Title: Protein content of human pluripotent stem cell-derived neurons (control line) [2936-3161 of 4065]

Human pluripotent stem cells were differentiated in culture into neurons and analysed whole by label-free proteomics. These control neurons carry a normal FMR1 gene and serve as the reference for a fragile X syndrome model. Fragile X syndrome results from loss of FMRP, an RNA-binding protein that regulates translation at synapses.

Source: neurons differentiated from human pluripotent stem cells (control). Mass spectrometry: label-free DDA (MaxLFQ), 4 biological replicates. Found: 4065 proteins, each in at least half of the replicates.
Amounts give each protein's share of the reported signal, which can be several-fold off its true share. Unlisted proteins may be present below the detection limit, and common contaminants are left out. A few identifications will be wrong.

Gene name	Name	Amount (ppm)	Found in
SORBS2	Sorbin and SH3 domain-containing protein 2	16	4/4
WTAP	Pre-mRNA-splicing regulator WTAP	16	4/4
AK4	Adenylate kinase 4, mitochondrial	16	4/4
NHP2	H/ACA ribonucleoprotein complex subunit 2	16	4/4
NPC1	NPC intracellular cholesterol transporter 1	16	4/4
MRPL1	Large ribosomal subunit protein uL1m	16	4/4
C2CD5	C2 domain-containing protein 5	15	4/4
MGRN1	E3 ubiquitin-protein ligase MGRN1	15	4/4
MRPL19	Large ribosomal subunit protein bL19m	15	4/4
AKAP8	A-kinase anchor protein 8	15	4/4
ERGIC3	Endoplasmic reticulum-Golgi intermediate compartment protein 3	15	3/4
ABRAXAS2	BRISC complex subunit Abraxas 2	15	4/4
TAB1	TGF-beta-activated kinase 1 and MAP3K7-binding protein 1	15	4/4
C8orf82	UPF0598 protein C8orf82	15	4/4
DNAJC13	DnaJ homolog subfamily C member 13	15	4/4
LCLAT1	Lysocardiolipin acyltransferase 1	15	4/4
VIRMA	Protein virilizer homolog	15	4/4
GTF2E2	Transcription initiation factor IIE subunit beta	15	4/4
ASAP2	Arf-GAP with SH3 domain, ANK repeat and PH domain-containing protein 2	15	4/4
EP300	Histone acetyltransferase p300	15	4/4
MARCHF5	E3 ubiquitin-protein ligase MARCHF5	15	3/4
OARD1	ADP-ribose glycohydrolase OARD1	15	4/4
STK24	Serine/threonine-protein kinase 24	15	4/4
ACBD7	Acyl-CoA-binding domain-containing protein 7	15	4/4
ZMYM4	Zinc finger MYM-type protein 4	15	4/4
GYG1	Glycogenin-1	15	4/4
MIEN1	Migration and invasion enhancer 1	15	4/4
IGFBPL1	Insulin-like growth factor-binding protein-like 1	15	4/4
RPAP3	RNA polymerase II-associated protein 3	15	4/4
GTF2F1	General transcription factor IIF subunit 1	15	4/4
ABLIM1	Actin-binding LIM protein 1	15	4/4
NF2	Merlin	15	4/4
CDH4	Cadherin-4	15	3/4
OSGEP	tRNA N6-adenosine threonylcarbamoyltransferase	15	4/4
LSM2	U6 snRNA-associated Sm-like protein LSm2	15	4/4
DCK	Deoxycytidine kinase	15	4/4
K7EQG2	Uncharacterized protein	15	3/4
NBAS	NBAS subunit of NRZ tethering complex	15	4/4
MRPL48	Large ribosomal subunit protein mL48	15	4/4
UBE2G1	Ubiquitin-conjugating enzyme E2 G1	15	4/4
PGAM5	Serine/threonine-protein phosphatase PGAM5, mitochondrial	15	4/4
ACOT9	Acyl-coenzyme A thioesterase 9, mitochondrial	15	4/4
EIF1AD	Probable RNA-binding protein EIF1AD	15	4/4
ADI1	Acireductone dioxygenase	15	4/4
PCID2	PCI domain-containing protein 2	15	4/4
SAP130	Histone deacetylase complex subunit SAP130	15	4/4
CHMP6	Charged multivesicular body protein 6	15	4/4
CUL4A	Cullin-4A	15	4/4
LSG1	Large subunit GTPase 1 homolog	15	4/4
IFT122	Intraflagellar transport protein 122 homolog	15	4/4
ASAP3	Arf-GAP with SH3 domain, ANK repeat and PH domain-containing protein 3	15	4/4
ABHD12	Lysophosphatidylserine lipase ABHD12	15	3/4
FKBP9	Peptidyl-prolyl cis-trans isomerase FKBP9	15	4/4
NMT2	Glycylpeptide N-tetradecanoyltransferase 2	15	4/4
WBP2	WW domain-binding protein 2	15	4/4
MRPS9	Small ribosomal subunit protein uS9m	15	4/4
GOPC	Golgi-associated PDZ and coiled-coil motif-containing protein	15	4/4
WDFY3	WD repeat and FYVE domain-containing protein 3	15	3/4
NQO2	Ribosyldihydronicotinamide dehydrogenase [quinone]	15	4/4
GNAZ	Guanine nucleotide-binding protein G(z) subunit alpha	15	4/4
PTPRF	Receptor-type tyrosine-protein phosphatase F	15	4/4
UBE4A	Ubiquitin conjugation factor E4 A	15	4/4
KRT8/KRT7	Keratin, type II cytoskeletal 8	15	4/4
NEMF	Ribosome quality control complex subunit NEMF	15	4/4
TMEM106B	Transmembrane protein 106B	15	4/4
MAGT1	Dolichyl-diphosphooligosaccharide--protein glycosyltransferase subunit MAGT1	15	4/4
PQBP1	Polyglutamine-binding protein 1	15	4/4
MRPS25	Small ribosomal subunit protein mS25	15	4/4
NDUFA12	NADH dehydrogenase [ubiquinone] 1 alpha subcomplex subunit 12	14	4/4
CYTH2/CYTH3	Cytohesin-2	14	4/4
SERINC1	Serine incorporator 1	14	4/4
FNDC3A	Fibronectin type-III domain-containing protein 3A	14	4/4
PPWD1	Peptidylprolyl isomerase domain and WD repeat-containing protein 1	14	4/4
TMEM201	Transmembrane protein 201	14	4/4
MAVS	Mitochondrial antiviral-signaling protein	14	4/4
BRSK2	Serine/threonine-protein kinase BRSK2	14	4/4
PES1	Pescadillo homolog	14	4/4
PIP4K2A	Phosphatidylinositol 5-phosphate 4-kinase type-2 alpha	14	4/4
M0QYT0	RRM domain-containing protein	14	4/4
ESYT2	Extended synaptotagmin-2	14	4/4
ITFG1	T-cell immunomodulatory protein	14	4/4
WRNIP1	ATPase WRNIP1	14	4/4
GABPB1	GA-binding protein subunit beta-1	14	4/4
LAS1L	Ribosomal biogenesis protein LAS1L	14	4/4
RBMXL1	RNA binding motif protein, X-linked-like-1	14	4/4
NDUFB4	NADH dehydrogenase [ubiquinone] 1 beta subcomplex subunit 4	14	4/4
LYAR	Cell growth-regulating nucleolar protein	14	3/4
MON2	Protein MON2 homolog	14	4/4
PPIP5K2	Inositol hexakisphosphate and diphosphoinositol-pentakisphosphate kinase 2	14	4/4
SLC12A7	Solute carrier family 12 member 7	14	4/4
GFUS	GDP-L-fucose synthase	14	4/4
NOC3L	Nucleolar complex protein 3 homolog	14	4/4
GPAA1	GPI-anchor transamidase component GPAA1	14	4/4
SOS1	Son of sevenless homolog 1	14	4/4
HTRA2	Serine protease HTRA2, mitochondrial	14	4/4
CHD2	Chromodomain-helicase-DNA-binding protein 2	14	4/4
EPB41L5	Band 4.1-like protein 5	14	4/4
SUMF2	Inactive C-alpha-formylglycine-generating enzyme 2	14	4/4
OXA1L	Mitochondrial inner membrane protein OXA1L	14	4/4
ANKRD28	Serine/threonine-protein phosphatase 6 regulatory ankyrin repeat subunit A	14	4/4
ARFIP1	Arfaptin-1	14	4/4
CPSF4	Cleavage and polyadenylation specificity factor subunit 4	14	4/4
LRCH2	Leucine-rich repeat and calponin homology domain-containing protein 2	14	4/4
TMA16	Translation machinery-associated protein 16	14	4/4
SMARCA1	SWI/SNF-related matrix-associated actin-dependent regulator of chromatin subfamily A member 1	14	4/4
DAP3	Small ribosomal subunit protein mS29	14	4/4
NSD3	Histone-lysine N-methyltransferase NSD3	14	3/4
GPC1	Glypican-1	14	4/4
SLC25A12	Electrogenic aspartate/glutamate antiporter SLC25A12, mitochondrial	14	4/4
S100A13	Protein S100-A13	14	4/4
ALAD	Delta-aminolevulinic acid dehydratase	14	4/4
PCBP4	Poly(rC)-binding protein 4	14	4/4
ATP6AP1	V-type proton ATPase subunit S1	14	4/4
IMPA2	Inositol monophosphatase 2	14	4/4
BCL2L1	Bcl-2-like protein 1	14	4/4
OSBPL11	Oxysterol-binding protein-related protein 11	14	4/4
BTAF1	TATA-binding protein-associated factor 172	14	4/4
GTF3C3	General transcription factor 3C polypeptide 3	14	4/4
PAK5	Serine/threonine-protein kinase PAK 5	14	4/4
OTUD6B	Deubiquitinase OTUD6B	14	4/4
SPCS1	Signal peptidase complex subunit 1	14	3/4
PELO	Protein pelota homolog	14	3/4
MRPL39	Large ribosomal subunit protein mL39	14	4/4
ELMO2	Engulfment and cell motility protein 2	14	4/4
NDRG4	Protein NDRG4	14	4/4
CLVS2	Clavesin-2	14	4/4
KIF4A	Chromosome-associated kinesin KIF4A	14	4/4
OPTN	Optineurin	14	4/4
FABP3	Fatty acid-binding protein, heart	14	3/4
C1orf21	Uncharacterized protein C1orf21	14	4/4
POLR2H	DNA-directed RNA polymerases I, II, and III subunit RPABC3	14	4/4
QRICH1	Transcriptional regulator QRICH1	14	4/4
SMAP2	Stromal membrane-associated protein 2	14	4/4
CDC34	Ubiquitin-conjugating enzyme E2 R1	14	4/4
SMARCAD1	SWI/SNF-related matrix-associated actin-dependent regulator of chromatin subfamily A containing DEAD/H box 1	14	4/4
SMARCD3	SWI/SNF-related matrix-associated actin-dependent regulator of chromatin subfamily D member 3	14	4/4
UNC13B	Protein unc-13 homolog B	14	4/4
AS3MT	Arsenite methyltransferase	14	4/4
OSBPL9	Oxysterol-binding protein-related protein 9	14	4/4
GLRX5	Glutaredoxin-related protein 5, mitochondrial	14	3/4
PHF3	PHD finger protein 3	14	4/4
ZMYM3	Zinc finger MYM-type protein 3	14	4/4
PIAS1	E3 SUMO-protein ligase PIAS1	14	4/4
KLF12	Krueppel-like factor 12	14	4/4
ITCH	E3 ubiquitin-protein ligase Itchy homolog	14	4/4
SEZ6L2	Seizure 6-like protein 2	13	4/4
SNX18	Sorting nexin-18	13	4/4
SMAP	Small acidic protein	13	4/4
DRG2	Developmentally-regulated GTP-binding protein 2	13	4/4
PBXIP1	Pre-B-cell leukemia transcription factor-interacting protein 1	13	4/4
UPF3B	Regulator of nonsense transcripts 3B	13	4/4
PDPK1/PDPK2P	3-phosphoinositide-dependent protein kinase 1	13	4/4
STAMBP	STAM-binding protein	13	4/4
ARMC6	Armadillo repeat-containing protein 6	13	4/4
RRAGA/RRAGB	Ras-related GTP-binding protein A	13	4/4
UBE2Z	Ubiquitin-conjugating enzyme E2 Z	13	4/4
AAMP	Angio-associated migratory cell protein	13	4/4
GEMIN2	Gem-associated protein 2	13	4/4
ZNF280C	Zinc finger protein 280C	13	4/4
HS2ST1	Heparan sulfate 2-O-sulfotransferase 1	13	4/4
MRPS16	Small ribosomal subunit protein bS16m	13	4/4
AP3B1	AP-3 complex subunit beta-1	13	4/4
AGO2	Protein argonaute-2	13	4/4
ITGAV	Integrin alpha-V	13	4/4
SLC22A23	Solute carrier family 22 member 23	13	4/4
SEC24D	Protein transport protein Sec24D	13	4/4
POU2F2/POU2F3/POU2F1	POU domain, class 2, transcription factor 2	13	4/4
GRK2	Beta-adrenergic receptor kinase 1	13	4/4
CTDSPL2	CTD small phosphatase-like protein 2	13	3/4
GOLM2	Protein GOLM2	13	4/4
CHCHD4	Mitochondrial intermembrane space import and assembly protein 40	13	3/4
CREB1/ATF1	Cyclic AMP-responsive element-binding protein 1	13	2/4
CASZ1	Zinc finger protein castor homolog 1	13	4/4
PUDP	Pseudouridine-5'-phosphatase	13	4/4
BOD1L1	Biorientation of chromosomes in cell division protein 1-like 1	13	4/4
RAB4B	Ras-related protein Rab-4B	13	4/4
CLPTM1	Putative lipid scramblase CLPTM1	13	4/4
PRRC1	Protein PRRC1	13	4/4
GTF3C2	General transcription factor 3C polypeptide 2	13	4/4
EXOSC8	Exosome complex component RRP43	13	4/4
LRSAM1	E3 ubiquitin-protein ligase LRSAM1	13	4/4
BRD1	Bromodomain-containing protein 1	13	4/4
KSR1	Kinase suppressor of Ras 1	13	4/4
LIMD2	LIM domain-containing protein 2	13	4/4
MRPL49	Large ribosomal subunit protein mL49	13	4/4
PDCD4	Programmed cell death protein 4	13	4/4
TMEM256	Transmembrane protein 256	13	2/4
MEPCE	7SK snRNA methylphosphate capping enzyme	13	4/4
AKAP17A	A-kinase anchor protein 17A	13	4/4
ERLEC1	Endoplasmic reticulum lectin 1	13	4/4
CHP1	Calcineurin B homologous protein 1	13	4/4
RAB5A	Ras-related protein Rab-5A	13	4/4
CHTOP	Chromatin target of PRMT1 protein	13	4/4
CNOT11	CCR4-NOT transcription complex subunit 11	13	4/4
PSD3	PH and SEC7 domain-containing protein 3	13	3/4
BPGM	Bisphosphoglycerate mutase	13	3/4
MVB12B	Multivesicular body subunit 12B	13	4/4
RBM34	RNA-binding protein 34	13	4/4
GAN	Gigaxonin	13	4/4
PTPRA	Receptor-type tyrosine-protein phosphatase alpha	13	4/4
FAH	Fumarylacetoacetase	13	4/4
ZFP91	E3 ubiquitin-protein ligase ZFP91	13	4/4
ELMOD2	ELMO domain-containing protein 2	13	4/4
COG1	Conserved oligomeric Golgi complex subunit 1	13	4/4
TMEM245	Transmembrane protein 245	13	4/4
UNC119	Protein unc-119 homolog A	13	3/4
HSPA14	Heat shock 70 kDa protein 14	13	4/4
DHX29	ATP-dependent RNA helicase DHX29	13	4/4
SPEN	Msx2-interacting protein	13	4/4
P3H1	Prolyl 3-hydroxylase 1	13	4/4
TNIK	TRAF2 and NCK-interacting protein kinase	13	4/4
CASTOR2/CASTOR1	Cytosolic arginine sensor for mTORC1 subunit 2	13	4/4
TMEM263	Transmembrane protein 263	13	4/4
NOP9	Nucleolar protein 9	13	4/4
PML	Protein PML	13	4/4
IGBP1	Immunoglobulin-binding protein 1	13	4/4
VPS35L	VPS35 endosomal protein-sorting factor-like	12	4/4
CD44	CD44 antigen	12	4/4
TCEAL4	Transcription elongation factor A protein-like 4	12	4/4
METTL14	N(6)-adenosine-methyltransferase non-catalytic subunit METTL14	12	4/4
BLOC1S2	Biogenesis of lysosome-related organelles complex 1 subunit 2	12	4/4
COG7	Conserved oligomeric Golgi complex subunit 7	12	4/4
RPF2	Ribosome production factor 2 homolog	12	4/4
EXOC8	Exocyst complex component 8	12	4/4
TMEM126A	Transmembrane protein 126A	12	4/4
SS18L1	Calcium-responsive transactivator	12	4/4